Protein composition of a soy-based alternative protein food product (Glycine max) [1-390 of 4300]

A commercial soy-based alternative protein food was extracted, digested and analysed by data-independent LC-MS/MS as part of a workflow to screen such foods for hazardous proteins like allergens and toxins. Soybean seed protein is mostly the storage globulins glycinin (11S) and beta-conglycinin (7S), with smaller amounts of albumins, protease inhibitors, lectin and lipoxygenases, several of which are recognised soy allergens or antinutrients.

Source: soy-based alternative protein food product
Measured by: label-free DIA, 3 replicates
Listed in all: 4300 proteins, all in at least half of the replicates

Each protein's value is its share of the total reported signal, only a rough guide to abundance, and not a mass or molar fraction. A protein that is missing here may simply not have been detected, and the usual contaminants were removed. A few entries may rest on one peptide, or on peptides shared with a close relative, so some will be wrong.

Glycinin G1 (GY1): 17%; Glycinin G5 (GY5): 7.3%; Leghemoglobin 4 (LB4): 7.1%; Glycinin G2 (GY2): 6.5%; Beta-conglycinin beta subunit 1 (CG-4): 6.3%; Beta-conglycinin alpha subunit 2 (CG-2/CG-3): 4.7%; Trypsin inhibitor A (KTI3): 3.8%; Beta-conglycinin alpha' subunit (CG-1): 3.7%; Glycinin G3 (GY3): 2.7%; Glycinin G4 (GY4): 2.6%; 2S seed storage albumin protein (P19594): 2.4%.
Cupin type-1 domain-containing protein (LOC100787186): 2.4%; Basic 7S globulin (BG): 1.5%; Cupin type-1 domain-containing protein (GLYMA_12G071600): 1.2%; 34 kDa maturing seed protein (P34): 1.2%; Cupin type-1 domain-containing protein (GLYMA_13G123500): 0.96%; Oleosin (P89): 0.91%; Lipoxygenase (LOX3): 0.84%; Protein TIC110, chloroplastic (LOC100810328): 0.83%; Cupin type-1 domain-containing protein (GLYMA_02G145700): 0.72%; Glyceraldehyde-3-phosphate dehydrogenase (LOC100781161): 0.6%; Lectin (LE1): 0.59%.
Lipoxygenase (LOX2): 0.57%; Lipoxygenase (GLYMA_13G347600): 0.52%; Cupin type-1 domain-containing protein (GLYMA_10G246500): 0.51%; P24 oleosin isoform B (P29531): 0.46%; Alcohol dehydrogenase 1 (LOC100775490): 0.45%; Uncharacterized protein (A0A0R0KN82): 0.45%; Uncharacterized protein (A0A0R0J965): 0.43%; SMP domain-containing protein (PM25): 0.38%; Napin-type 2S albumin 1 (LOC547892): 0.38%; Dehydrin (GLYMA_09G185500): 0.36%; Basic 7S globulin 2 (Q8RVH5): 0.34%.
Bowman-Birk type proteinase inhibitor D-II (P01064): 0.3%; Kunitz-type trypsin inhibitor KTI1 (KTI1): 0.29%; Formate dehydrogenase, mitochondrial (LOC100797606): 0.28%; EF-hand domain-containing protein (GLYMA_10G189900): 0.28%; Late embryogenesis abundant protein ECP63-like domain-containing protein (LOC100786618): 0.28%; Oleosin (LOC100301903): 0.27%; Seed biotin-containing protein SBP65 (SBP65): 0.24%; Oleosin (GLYMA_06G078700): 0.23%; Seed maturation protein PM31 (PM31): 0.23%; Uncharacterized protein (LOC100807147): 0.22%; Uncharacterized protein (LOC100798239): 0.2%.
Elongation factor 1-alpha (LOC100785429): 0.18%; Alcohol dehydrogenase (LOC100801918): 0.15%; Seed maturation protein PM30 (PM30): 0.15%; Beta-amylase (BMY1): 0.14%; Probable bifunctional TENA-E protein (TENA_E): 0.13%; SMP domain-containing protein (LOC100809281): 0.13%; Ubiquitin-like domain-containing protein (LOC100527579): 0.13%; Uncharacterized protein (LOC100306653): 0.13%; Seed biotin-containing protein SBP65 (GLYMA_06G283900): 0.12%; Bet v I/Major latex protein domain-containing protein (LOC100527731): 0.12%; Seed linoleate 9S-lipoxygenase (LOX1.4): 0.12%.
51 kDa seed maturation protein (PGMPM10): 0.11%; SMP domain-containing protein (PM24): 0.11%; Peroxiredoxin (LOC100820616): 0.11%; Annexin (GLYMA_11G153800): 0.11%; Uncharacterized protein (LOC100798307): 0.11%; Seed maturation protein PM34 (PM34): 0.1%; chitinase (GLYMA_09G126200): 0.096%; Glutaredoxin-dependent peroxiredoxin (LOC100499771): 0.096%; Lea protein (LOC732637): 0.093%; Cupin type-1 domain-containing protein (LOC100780895): 0.092%; Nucleoside diphosphate kinase (GLYMA_03G109500): 0.088%.
Uncharacterized protein (LOC100305847): 0.086%; Cupin type-1 domain-containing protein (LOC100813415): 0.086%; Tr-type G domain-containing protein (I1KU21): 0.082%; Oleosin (LOC100306353): 0.077%; Malate dehydrogenase (LOC547963): 0.076%; Seed maturation protein PM22 (PM22): 0.076%; Peptidyl-prolyl cis-trans isomerase (A0A0R0JF58): 0.076%; SHSP domain-containing protein (LOC100780308): 0.075%; Ribulose bisphosphate carboxylase large chain (rbcL): 0.074%; Formate dehydrogenase, mitochondrial (C6T9Z5): 0.074%; SHSP domain-containing protein (LOC100500307): 0.073%.
Peptidyl-prolyl cis-trans isomerase (CYP1): 0.071%; Knottin scorpion toxin-like domain-containing protein (LOC100306228): 0.07%; Trypsin inhibitor 26 kDa isoform (LOC100527742): 0.069%; Protein SLE2 (SLE2): 0.067%; phosphopyruvate hydratase (LOC100811084): 0.067%; Maturation protein pPM32 (PM32): 0.066%; Phosphatidylethanolamine-binding protein (LOC100798067): 0.066%; Heat shock 70 kDa protein (LOC100790356): 0.064%; Oleosin (LOC100794728): 0.064%; Seed maturation protein PM41 (PM41): 0.063%; Glutathione peroxidase (LOC100306570): 0.062%.
60S ribosomal protein L4 C-terminal domain-containing protein (LOC100786828): 0.062%; Annexin (A0A0R0H0L0): 0.062%; Late embryongenesis abundant protein (MP2): 0.062%; Translation elongation factor EF1B beta/delta subunit guanine nucleotide exchange domain-containing protein (LOC100777627): 0.06%; Maturation protein (MAT1): 0.06%; Dehydrin (GmPM12): 0.06%; Phosphoglycerate kinase (LOC100796458): 0.059%; peroxidase (LOC100817622): 0.058%; Fructose-bisphosphate aldolase (LOC100778363): 0.058%; ER-binding immunoglobulin protein BiP4 (BIP4): 0.057%; Peptidyl-prolyl cis-trans isomerase 2 (CYP2): 0.057%.
Protein disulfide-isomerase (Gm pdil-1): 0.056%; DUF1264 domain-containing protein (LOC100306351): 0.056%; Glyceraldehyde-3-phosphate dehydrogenase (GAPC1): 0.056%; Gamma-interferon-inducible lysosomal thiol reductase (LOC100805754): 0.056%; SHSP domain-containing protein (LOC100500475): 0.054%; 5-methyltetrahydropteroyltriglutamate--homocysteine S-methyltransferase (LOC100802039): 0.054%; Histidine kinase/HSP90-like ATPase domain-containing protein (LOC100807416): 0.053%; CobW/HypB/UreG nucleotide-binding domain-containing protein (EU3): 0.05%; S5 DRBM domain-containing protein (I1JDH6): 0.049%; GH18 domain-containing protein (LOC547449): 0.049%; SHSP domain-containing protein (HSP18.5-C): 0.048%.
Cell division cycle protein 48 homolog (LOC100798680): 0.047%; Actin (LOC100789000): 0.047%; Malate dehydrogenase (LOC100777296): 0.044%; 35 kDa seed maturation protein (PGMPM18): 0.044%; 40S ribosomal protein S28 (C6SZ18): 0.043%; Oleosin (LOC100809872): 0.043%; Lipoxygenase (LOC100786646): 0.042%; Urease (EU4): 0.042%; thioredoxin-dependent peroxiredoxin (A0A0R0HQQ2): 0.042%; Triosephosphate isomerase (GLYMA_13G336200): 0.041%; Protein SLE1 (SLE1): 0.041%.
11-beta-hydroxysteroid dehydrogenase-like 5 (LOC100795844): 0.041%; Kunitz-type trypsin inhibitor KTI2 (KTI2): 0.041%; Non-specific lipid-transfer protein (LOC100306062): 0.041%; Late embryogenesis abundant protein (LOC100779390): 0.04%; EF-hand domain-containing protein (LOC100800510): 0.039%; Bowman-Birk type proteinase inhibitor C-II (P01063): 0.039%; RRM domain-containing protein (LOC100796543): 0.038%; UBX domain-containing protein (LOC100806361): 0.038%; Isoflavone reductase homolog 2 (IFR2): 0.037%; Oleosin (OLEO1): 0.037%; Ferritin (FER2-1): 0.037%.
Triosephosphate isomerase (LOC100796274): 0.036%; Trypsin inhibitor B (P01071): 0.036%; Elongation factor 1-alpha (TEFS1): 0.036%; 40S ribosomal protein S14 (LOC100499665): 0.036%; Beta-amylase (LOC100787580): 0.036%; Glyceraldehyde-3-phosphate dehydrogenase (C6TN36): 0.036%; 5-methyltetrahydropteroyltriglutamate--homocysteine S-methyltransferase (LOC547643): 0.036%; Lactoylglutathione lyase (GLYI-10): 0.035%; 40S ribosomal protein S18 (LOC100306646): 0.034%; Cell division cycle protein 48 homolog (LOC100814141): 0.034%; 60S ribosomal protein L12 (LOC100789561): 0.034%.
60S acidic ribosomal protein P0 (LOC100777482): 0.034%; 60S acidic ribosomal protein P1 (I1JYI8): 0.034%; 40S ribosomal protein S14 (GLYMA_15G095300): 0.034%; Fructose-bisphosphate aldolase (LOC100783089): 0.034%; Calreticulin (Gm crt-1): 0.033%; malate dehydrogenase (LOC100783173): 0.033%; ATP synthase subunit beta (LOC100797948): 0.033%; GTP-binding nuclear protein (A0A0R0JJA1): 0.033%; DHAR class glutathione S-transferase (DHAR1): 0.032%; Protein disulfide-isomerase (LOC100788687): 0.032%; Poly [ADP-ribose] polymerase (LOC100788978): 0.032%.
Calmodulin (SCaM-1): 0.032%; Oleosin (GLYMA_05G004300): 0.031%; Cysteine proteinase inhibitor (GLYMA_13G189500): 0.031%; Gamma-glutamyl hydrolase (P93164): 0.03%; Lipoxygenase (LOC100802459): 0.03%; Cytosol aminopeptidase domain-containing protein (LOC100808230): 0.03%; CBS domain-containing protein (LOC100787622): 0.029%; UspA domain-containing protein (LOC100804300): 0.029%; 40S ribosomal protein S27 (LOC100776354): 0.029%; Ribulose bisphosphate carboxylase small subunit, chloroplastic (C6T1Y2): 0.029%; Translation elongation factor EF1B beta/delta subunit guanine nucleotide exchange domain-containing protein (LOC100816855): 0.028%.
Kunitz trypsin protease inhibitor (KTI-2): 0.028%; methenyltetrahydrofolate cyclohydrolase (LOC100783652): 0.028%; Low-temperature-induced 65 kDa protein (PM39): 0.027%; formate--tetrahydrofolate ligase (LOC100806844): 0.027%; DUF7733 domain-containing protein (LOC100778708): 0.027%; Phosphoglycerate kinase (LOC100801951): 0.027%; Uncharacterized protein (LOC100777472): 0.026%; GPI-anchored protein (LOC100306255): 0.026%; Ribosomal protein S7 domain-containing protein (GLYMA_12G201900): 0.026%; WBb98N11.9 protein (LOC100306609): 0.026%; UTP--glucose-1-phosphate uridylyltransferase (LOC100790112): 0.026%.
EF-hand domain-containing protein (LOC100792416): 0.025%; 40S ribosomal protein S4 (GLYMA_02G047800): 0.025%; Phosphoglycerate kinase (LOC100802480): 0.025%; UspA domain-containing protein (LOC100305594): 0.025%; WD_REPEATS_REGION domain-containing protein (LOC100778205): 0.025%; EF1Bgamma class glutathione S-transferase (EF1BGAMMA3): 0.025%; Protein SLE3 (SLE3): 0.025%; CBS domain-containing protein (LOC100785689): 0.025%; Uncharacterized protein (GLYMA_18G157800): 0.024%; Profilin (LOC100127411): 0.024%; Glyceraldehyde-3-phosphate dehydrogenase (GAPDH): 0.024%.
peptidylprolyl isomerase (LOC100305479): 0.024%; Bowman-Birk type proteinase inhibitor (P01055): 0.023%; Carbohydrate kinase PfkB domain-containing protein (LOC100814192): 0.023%; 40S ribosomal protein S3a (LOC100813273): 0.023%; Methanethiol oxidase (LOC100813286): 0.023%; 40S ribosomal protein S19 (LOC100305587): 0.023%; SHSP domain-containing protein (LOC100779969): 0.022%; Ribosomal protein L18e/L15P domain-containing protein (LOC100500164): 0.022%; 40S ribosomal protein S3a (LOC100805519): 0.022%; Seed maturation protein PM28 (PM28): 0.022%; Thioredoxin domain-containing protein (LOC100499871): 0.022%.
Outer envelope pore protein 16-2, chloroplastic (LOC100305849): 0.022%; Annexin (ANNEXIN): 0.021%; Cytosol aminopeptidase domain-containing protein (LOC100787686): 0.021%; Small ribosomal subunit protein uS2 (O22518): 0.021%; Translation elongation factor EF1B beta/delta subunit guanine nucleotide exchange domain-containing protein (GLYMA_13G073200): 0.021%; 60S ribosomal protein L11 (A0A0R0HFE2): 0.021%; FAD/NAD(P)-binding domain-containing protein (LOC100500084): 0.021%; Aldehyde dehydrogenase domain-containing protein (ALDH11A2): 0.02%; Ribosomal protein L10e/L16 domain-containing protein (LOC100777196): 0.02%; 40S ribosomal protein S6 (LOC100786559): 0.02%; Laccase (GLYMA_18G197400): 0.02%.
Serine hydroxymethyltransferase (LOC100815417): 0.02%; Pyruvate kinase (LOC100037452): 0.02%; Alcohol dehydrogenase 1 (LOC547658): 0.019%; Maturation protein (gGmpm9): 0.019%; phosphopyruvate hydratase (LOC547752): 0.019%; Ribosomal protein L30 ferredoxin-like fold domain-containing protein (GLYMA_15G167400): 0.019%; Dirigent protein (DRR1): 0.019%; Ferritin (H-1): 0.019%; 18 kDa seed maturation protein (GMPM1): 0.019%; 60S ribosomal protein L35 (LOC100305671): 0.018%; 40S ribosomal protein S12 (A0A0R0G3G4): 0.018%.
RuBisCO large subunit-binding protein subunit beta, chloroplastic (LOC100777674): 0.018%; 60S ribosomal protein L3 (LOC100792174): 0.018%; 60S ribosomal protein L23 (LOC100306699): 0.018%; Large ribosomal subunit protein uL10 (P50346): 0.018%; Actin (LOC100797704): 0.018%; Chalcone--flavanone isomerase 1A (CHI1A): 0.018%; Calnexin homolog (LOC100785901): 0.018%; Elongation factor 1-alpha (EF4): 0.018%; Ribosomal protein L6 N-terminal domain-containing protein (A0A0R0IUU4): 0.018%; Non-specific lipid-transfer protein (LOC100817318): 0.017%; Dehydrin (LOC102660092): 0.017%.
Eukaryotic translation initiation factor 5A (LOC100499632): 0.017%; Plectin/S10 N-terminal domain-containing protein (I1JA95): 0.017%; Elongation factor Tu, chloroplastic (TUFA): 0.017%; Protein ADP-ribosyltransferase PARP3 (PARP3): 0.017%; Beta-glucosidase (LOC100813194): 0.017%; RuBisCO large subunit-binding protein subunit alpha (LOC100806471): 0.017%; Lambda class glutathione S-transferase (GSTL3): 0.016%; Inhibitor I9 domain-containing protein (LOC100777195): 0.016%; Histidine kinase/HSP90-like ATPase domain-containing protein (I1MC31): 0.016%; UDP-arabinopyranose mutase (LOC100809983): 0.016%; Methanethiol oxidase (LOC100794235): 0.016%.
S4 RNA-binding domain-containing protein (LOC100790098): 0.016%; Low-temperature-induced 65 kDa protein (LOC100801440): 0.016%; GST N-terminal domain-containing protein (GLYMA_19G177200): 0.016%; 14-3-3 domain-containing protein (SGF14h): 0.016%; Uncharacterized protein (LOC100805016): 0.016%; Fumarylacetoacetase (LOC100817986): 0.016%; Alpha-1,4 glucan phosphorylase (LOC100800659): 0.015%; Aspartate aminotransferase (LOC100804162): 0.015%; phosphoglucomutase (alpha-D-glucose-1,6-bisphosphate-dependent) (LOC100802789): 0.015%; Gibberellin-regulated protein 27 (GASA27): 0.015%; Triosephosphate isomerase (LOC100799358): 0.015%.
PPM-type phosphatase domain-containing protein (LOC100787942): 0.015%; Proteasome subunit alpha type-5 (PAE1): 0.015%; Ribosomal protein L2 C-terminal domain-containing protein (LOC100798311): 0.015%; Actin depolymerizing factor 1 (C6SVF1): 0.015%; Nascent polypeptide-associated complex subunit beta (A0A0R0H141): 0.015%; Superoxide dismutase (SODB2): 0.014%; PUM-HD domain-containing protein (LOC100803806): 0.014%; Histone H4 (P0CG89): 0.014%; Stromal 70 kDa heat shock-related protein, chloroplastic (LOC100800698): 0.014%; Catalase (CAT5): 0.014%; EF1Bgamma class glutathione S-transferase (EF1Bgamma2): 0.014%.
60S ribosomal protein L31 (LOC100305583): 0.014%; Pathogen-related protein (LOC100805093): 0.014%; Ribosomal protein L30 ferredoxin-like fold domain-containing protein (LOC100305682): 0.014%; Alpha-SNAP protein (SNAP18): 0.014%; ATP synthase subunit alpha, mitochondrial (ATPA): 0.014%; Uncharacterized protein (GLYMA_13G267900): 0.014%; DHAR class glutathione S-transferase (DHAR2): 0.014%; S-(hydroxymethyl)glutathione dehydrogenase (LOC100499743): 0.014%; 40S ribosomal protein S16 (I1JE09): 0.013%; Heat shock 70 kDa protein (HSP70): 0.013%; Ribonuclease (LOC100782692): 0.013%.
Proteasome subunit beta (I1JXI9): 0.013%; Peroxisomal 3-ketoacyl-CoA thiolase (LOC100170734): 0.013%; Malate dehydrogenase (Mdh1): 0.013%; Histone H2A (C6SWA6): 0.013%; Aquaporin TIP-type alpha (A0A0R0I960): 0.013%; Acyl carrier protein (LOC100306095): 0.013%; Tubulin alpha chain (I1K3X9): 0.013%; Uncharacterized protein (GLYMA_12G182800): 0.013%; Aldehyde dehydrogenase domain-containing protein (ALDH2B5): 0.013%; Uncharacterized protein (LOC100812707): 0.013%; NADP-dependent oxidoreductase domain-containing protein (LOC100807798): 0.013%.
FAS1 domain-containing protein (LOC100780407): 0.013%; Peptidase A1 domain-containing protein (LOC100784561): 0.013%; Enoyl reductase (ER) domain-containing protein (LOC100800668): 0.013%; Translationally-controlled tumor protein homolog (TCTP): 0.013%; NAD(P)-binding domain-containing protein (LOC100791278): 0.013%; Snakin-2 (A0A0R0FKI8): 0.013%; 60S ribosomal protein L4 C-terminal domain-containing protein (LOC100779764): 0.013%; glutathione transferase (GSTF10): 0.013%; NAC-A/B domain-containing protein (LOC100780632): 0.013%; malate dehydrogenase (C6TGD9): 0.013%; Sucrose synthase (LOC100793371): 0.013%.
Superoxide dismutase (LOC100305732): 0.013%; allantoinase (LOC100795029): 0.013%; Cysteine proteinase inhibitor (CYSTATIN): 0.012%; Uncharacterized protein (GLYMA_09G240600): 0.012%; 60S ribosomal protein L3 (LOC100806786): 0.012%; PKS_ER domain-containing protein (A0A0R0HA20): 0.012%; 14-3-3-like protein D (GF14D): 0.012%; Cysteine synthase (LOC547631): 0.012%; Succinate-semialdehyde dehydrogenase (ALDH5F1): 0.012%; Late-embryogenesis abundant protein (PM16): 0.012%; Ribonuclease VapC (A0A970X990): 0.012%.
40S ribosomal protein S8 (LOC100794937): 0.012%; 60S ribosomal protein L13a-4 (LOC100527190): 0.012%; KH type-2 domain-containing protein (LOC100795045): 0.012%; Ketol-acid reductoisomerase (LOC100799921): 0.012%; DHAR class glutathione S-transferase (DHAR4): 0.012%; Alpha-mannosidase (GLYMA_16G048100): 0.012%; RRM domain-containing protein (LOC100806292): 0.012%; 40S ribosomal protein S7 (C6T530): 0.012%; Macrophage migration inhibitory factor homolog (C6SVD0): 0.012%; 40S ribosomal protein S15 (C6SWG3): 0.012%; Glutamine synthetase (GS1alpha): 0.012%.
VOC domain-containing protein (LOC100527071): 0.012%; 60S ribosomal protein L17-2 (LOC100305777): 0.011%; Calreticulin (A0A0R0EJA3): 0.011%; Uncharacterized protein (I1JSX0): 0.011%; UspA domain-containing protein (LOC100306505): 0.011%; Calnexin homolog (Q39817): 0.011%; Nodulin-related protein 1 (LOC100813859): 0.011%; Caleosin (LOC100802743): 0.011%; glutathione transferase (GSTU15): 0.011%; 60S ribosomal protein L7a (LOC100792324): 0.011%; Uncharacterized protein (LOC100787543): 0.011%.
Glutaredoxin domain-containing protein (LOC100305517): 0.011%; 40S ribosomal protein S25 (GLYMA_11G115400): 0.011%; NADP-dependent oxidoreductase domain-containing protein (LOC100816064): 0.011%; Small ribosomal subunit protein uS15 (RPS13): 0.011%; Ferritin (LOC100778273): 0.011%; Glycosyltransferase (LOC100816053): 0.011%; isopentenyl-diphosphate Delta-isomerase (LOC100783078): 0.011%; DUF639 domain-containing protein (LOC100783299): 0.011%; Histidine kinase/HSP90-like ATPase domain-containing protein (LOC100785017): 0.011%; Protein disulfide-isomerase (LOC100785630): 0.011%; Thioredoxin domain-containing protein (LOC100037471): 0.011%.
Acyl carrier protein (C6T456): 0.011%; 60S acidic ribosomal protein P1 (GLYMA_19G259800): 0.011%; Adenosylhomocysteinase (LOC100815953): 0.01%; Sucrose synthase (LOC100802045): 0.01%; glutathione transferase (GSTa): 0.01%; Ribosomal protein L5 eukaryotic C-terminal domain-containing protein (A0A0R0FVI5): 0.01%; pyruvate decarboxylase (LOC100809553): 0.01%; Actin (LOC100792119): 0.01%; 5-methyltetrahydropteroyltriglutamate--homocysteine S-methyltransferase (LOC100779947): 0.01%; Histone H2B (A0A0R0GW87): 0.01%; ADP/ATP translocase (LOC100819556): 0.01%.
60S ribosomal protein L13 (LOC100805957): 0.01%; 11-beta-hydroxysteroid dehydrogenase-like 5 (LOC100780731): 0.01%; NAC-A/B domain-containing protein (LOC100791446): 0.01%; ARM repeat superfamily protein (LOC100785671): 0.01%; 20 kDa chaperonin (LOC100804915): 0.01%; transketolase (LOC100818028): 0.01%; Uncharacterized protein (A0A0R0H1C8): 0.01%; STI1 domain-containing protein (LOC100785914): 0.0099%; lactoylglutathione lyase (I1KNE0): 0.0099%; Ribosomal protein S10 domain-containing protein (A0A0R0KR16): 0.0098%; Phospholipase D (GLYMA_08G211700): 0.0098%.
ATP synthase subunit O, mitochondrial (LOC100499796): 0.0097%; Uncharacterized protein (LOC100499761): 0.0097%; Proteasome subunit alpha type (LOC100790481): 0.0097%; 14-3-3 domain-containing protein (A0A0R0J4X0): 0.0096%; ATP-dependent RNA helicase (LOC100788218): 0.0096%; Tubulin beta chain (I1LDR2): 0.0095%; Ribosomal protein L18e/L15P domain-containing protein (LOC100798197): 0.0095%; DJ-1/PfpI domain-containing protein (LOC100807226): 0.0095%; Superoxide dismutase (LOC100815376): 0.0095%; Glutaredoxin-dependent peroxiredoxin (LOC100500627): 0.0095%; Thioredoxin domain-containing protein (LOC100785157): 0.0094%.
Ribonuclease VapC (A0A8T6P2U1): 0.0094%; Osmotin-like protein (LOC100818233): 0.0094%; glutathione transferase (GSTU18): 0.0094%; 40S ribosomal protein S23 (LOC100500013): 0.0094%; UDP-glucose 4-epimerase (LOC100803483): 0.0094%; EF-hand domain-containing protein (GLYMA_05G245600): 0.0093%; Uncharacterized protein (LOC100817666): 0.0092%; EGF-like domain-containing protein (LOC100776184): 0.0092%; pyruvate decarboxylase (LOC100782747): 0.0092%; Putative Kunitz trypsin protease inhibitor (KTI-3): 0.0092%; oligopeptidase A (LOC100776634): 0.0092%.
Seed maturation protein PM21 (PM21): 0.0092%; Aminotransferase class I/classII domain-containing protein (LOC100807796): 0.0091%; 60S ribosomal protein L21 (A0A0R4J309): 0.0091%; Reticulon-like protein (LOC547494): 0.0091%; 20 kDa chaperonin (LOC100803033): 0.0091%.

The glycinin and beta-conglycinin subunits lead the list, and Kunitz and Bowman-Birk trypsin inhibitors, 2S albumin, lectin, oleosins and lipoxygenases are also detected, as expected for processed soybean. Leghemoglobin ranks high even though it is a root-nodule protein and not a seed protein, which points to its use as an added heme ingredient of the kind used in some plant-based meat products. Allergen-related proteins such as the 34 kDa maturing seed protein (Gly m Bd 30K) and beta-conglycinin are readily detected.